Title: Metabolites detected in human central nervous system tumour cell lines

Brain tumour cell lines from the Cancer Cell Line Encyclopedia, mostly gliomas along with some medulloblastoma lines, were grown untreated. Their polar metabolites and lipids were profiled by LC-MS.

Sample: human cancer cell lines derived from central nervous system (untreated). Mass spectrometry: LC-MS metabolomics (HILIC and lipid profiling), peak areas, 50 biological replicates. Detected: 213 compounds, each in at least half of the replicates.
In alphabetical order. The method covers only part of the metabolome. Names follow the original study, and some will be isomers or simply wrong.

* 1-Methylnicotinamide
* 2'-Deoxyadenosine
* 2'-Deoxycytidine
* 2-Aminoadipic acid
* 2-Hydroxybutyric acid
* 2-Hydroxyglutaric acid
* 2-Oxoglutaric acid
* 3-Methyladipic acid or Pimelic acid
* 3-Phosphoglyceric acid
* 4-Pyridoxic acid
* 5-Hydroxyindoleacetic acid
* 6-Phosphogluconic acid
* Acetylcholine
* Acetylglycine
* Aconitic acid
* Adenine
* Adenosine
* Adipic acid
* Alanine
* Allantoin
* AMP
* Anserine
* Anthranilic acid
* Arginine
* Asparagine
* Aspartic acid
* beta-Alanine
* Betaine
* Butyrylcarnitine or Isobutyrylcarnitine
* cAMP
* CAR 12:0
* CAR 14:0
* CAR 16:0
* CAR 18:0
* CAR 18:1
* CAR 20:4
* CAR 2:0
* CAR 3:0
* CAR 3:0;DC
* CAR 6:0
* Carnitine
* Carnosine
* CE 14:0
* CE 16:0
* CE 16:1
* CE 18:0
* CE 18:1
* CE 18:2
* CE 18:3
* CE 20:3
* CE 20:4
* CE 20:5
* CE 22:6
* Choline
* Citric acid
* Citrulline
* CMP
* Creatine
* Creatinine
* Cystathionine
* Cytidine
* dCMP
* DG 34:1
* DG 34:2
* DG 36:1
* DG 36:2
* Dihydroxyacetone phosphate or Glyceraldehyde 3-phosphate
* Dimethylglycine
* Erythrose 4-phosphate
* Fumaric acid or Maleic acid or 2-Oxoisovaleric acid
* GABA
* Gamma-butyrobetaine
* Glucuronic acid
* Glutamic acid
* Glutamine
* Glutathione
* Glutathione disulfide
* Glycerol 3-phosphate
* Glycerophosphocholine
* Glycine
* GMP
* Guanosine
* Heptanoylcarnitine
* Hexose
* Hexose phosphate
* Histidine
* Homocysteine
* Hydroxyproline
* Hypoxanthine
* Inosine
* Inositol
* Isocitric acid
* Isoleucine
* Kynurenic acid
* Kynurenine
* Lactic acid
* Leucine
* LPC 14:0
* LPC 16:0
* LPC 16:1
* LPC 18:0
* LPC 18:1
* LPC 18:2
* LPC 20:3
* LPC 20:4
* LPC 22:6
* LPE 16:0
* LPE 18:0
* LPE 18:1
* LPE 20:4
* LPE 22:6
* Lysine
* Malic acid
* Malondialdehyde
* Methionine
* Methionine sulfoxide
* N-Carbamoyl-beta-alanine
* NAD+
* NADP+
* Nicotinamide
* NMMA
* Ornithine
* Oxalic acid
* Pantothenic acid
* PC 32:0
* PC 32:1
* PC 32:2
* PC 34:1
* PC 34:2
* PC 34:3
* PC 34:4
* PC 36:1
* PC 36:2
* PC 36:3
* PC 36:4
* PC 38:2
* PC 38:4
* PC 38:5
* PC 38:6
* PC 40:6
* Phenylalanine
* Phosphocreatine
* Phosphoenolpyruvic acid
* Proline
* Putrescine
* Pyroglutamic acid
* Ribose 5-phosphate or Ribulose 5-phosphate
* S-Adenosylhomocysteine
* Sarcosine
* Serine
* Serotonin
* SM 34:1;O2
* SM 34:2;O2
* SM 40:1;O2
* SM with a 14:0 acyl chain
* SM with a 18:0 acyl chain
* SM with a 18:1 acyl chain
* SM with a 18:2 acyl chain
* SM with a 22:1 acyl chain
* SM with a 24:0 acyl chain
* SM with a 24:1 acyl chain
* Sorbitol
* Succinic acid or Methylmalonic acid
* Symmetric dimethylarginine or Asymmetric dimethylarginine
* Taurine
* TG 46:0
* TG 46:1
* TG 46:2
* TG 48:0
* TG 48:1
* TG 48:2
* TG 48:3
* TG 50:0
* TG 50:1
* TG 50:2
* TG 50:3
* TG 52:1
* TG 52:2
* TG 52:3
* TG 52:4
* TG 52:5
* TG 54:1
* TG 54:2
* TG 54:3
* TG 54:4
* TG 54:5
* TG 54:6
* TG 54:7
* TG 56:2
* TG 56:3
* TG 56:4
* TG 56:5
* TG 56:6
* TG 56:7
* TG 56:8
* TG 58:6
* TG 58:7
* TG 58:8
* Thiamine
* Threonine
* Thymidine
* Thymine
* Tryptophan
* Tyrosine
* UDP-galactose or UDP-glucose
* UMP
* Uracil
* Uric acid
* Uridine
* Valerylcarnitine or Isovalerylcarnitine or 2-Methylbutyroylcarnitine
* Valine
* Xanthine
* Xanthosine

2-Hydroxyglutaric acid is among the detected metabolites. It is of particular interest in gliomas because mutant IDH1 or IDH2 produces it, but most glioma cell lines carry wild-type IDH, so detection here does not imply mutation. The list records detection only and mixes glial and embryonal tumour lines.